# HILIC negative-mode metabolite profile of longissimus dorsi muscle from grain-finished Black Angus cattle

This panel is the hydrophilic interaction chromatography, negative-ion fraction of an untargeted metabolomic survey of beef muscle from grain-finished Black Angus cattle raised in a Midwest feedlot. The method retains very polar compounds such as sugars, sugar phosphates and small organic acids.

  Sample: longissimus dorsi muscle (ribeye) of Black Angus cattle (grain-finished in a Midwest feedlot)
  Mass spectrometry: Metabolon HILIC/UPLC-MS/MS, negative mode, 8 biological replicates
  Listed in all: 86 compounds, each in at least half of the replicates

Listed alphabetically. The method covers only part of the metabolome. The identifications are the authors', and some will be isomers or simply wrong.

  2,3-Dihydroxy-2-methylbutyric acid
  2,3-Dihydroxybutyric acid
  2,3-Dihydroxyisovaleric acid; found in 7 of 8
  2,4-Dihydroxybutyric acid; found in 6 of 8
  2-Hydroxyadipic acid
  2-Hydroxybutyric acid or 2-Hydroxyisobutyric acid
  2-Hydroxyglutaric acid
  2-Hydroxyheptanoic acid (tentative)
  2-Hydroxyisovaleric acid
  2-O-Methylascorbic acid
  2-Oxoglutaric acid
  3,4-Dihydroxybutyric acid
  3-Hydroxy-2-ethylpropionic acid
  3-Hydroxy-3-methylglutaric acid
  3-Hydroxybutyric acid
  3-Hydroxyhexanoic acid
  3-Hydroxyisobutyric acid
  3-Hydroxyisovaleric acid
  3-Methyl-2-oxobutanoic acid
  3-Methylglutaconic acid
  4-Hydroxybutyric acid
  Acetylphosphate
  Allantoic acid
  Allantoin
  Arabitol or Xylitol
  Arabonic acid or Xylonic acid
  CDP-ethanolamine
  Cholesterol sulfate
  Citraconic acid or Glutaconic acid
  Erythronic acid (tentative)
  Ethylmalonic acid
  Fructose
  Fructose 6-phosphate
  Fumaric acid
  Galactonic acid
  Gluconic acid
  Glucosamine 6-phosphate
  Glucose
  Glucose 6-phosphate
  Glutaric acid
  Glyceric acid
  Glycerol 3-phosphate
  Glycerophosphoethanolamine
  Glycerophosphoglycerol
  Glycerophosphoinositol (tentative)
  Gulonic acid (tentative)
  Homocarnosine
  Hypotaurine
  Inositol 1-phosphate
  LPC 20:4 (tentative)
  LPE 20:4 (tentative)
  LPG 18:1 (tentative)
  Lyxonic acid
  Maleic acid
  Malonic acid
  Maltose
  Maltotriose
  Mannitol or Sorbitol
  Mannonic acid (tentative)
  Mannose
  Methylmalonic acid
  Methylsuccinic acid
  myo-Inositol
  N-Acetylglucosamine 1-phosphate
  N-Acetylglucosamine 6-phosphate
  N-Acetylglutamic acid
  N-Acetylneuraminic acid
  N-Acetyltaurine
  N6-Acetyllysine
  PE P-16:0/22:6 (tentative)
  PG 18:0/18:1
  Phenyllactic acid
  Pyruvic acid
  Ribitol
  Ribonic acid
  Ribose
  Ribose 1-phosphate
  Ribose 5-phosphate
  Ribulose or Xylulose
  Sedoheptulose
  SM 18:1;O2/24:1 or SM 18:2;O2/24:0 (tentative)
  SM 18:2;O2/16:0 or SM 18:1;O2/16:1 (tentative); found in 6 of 8
  Suberic acid
  Succinic acid
  Threonic acid
  UMP; found in 4 of 8

Glycolytic and pentose phosphate intermediates are well represented, including glucose 6-phosphate, fructose 6-phosphate, ribose 5-phosphate and pyruvic acid. Maltose and maltotriose are also detected; in meat these are most likely breakdown products of muscle glycogen after slaughter. Tricarboxylic acid cycle acids such as succinic, fumaric and 2-oxoglutaric acid are present too.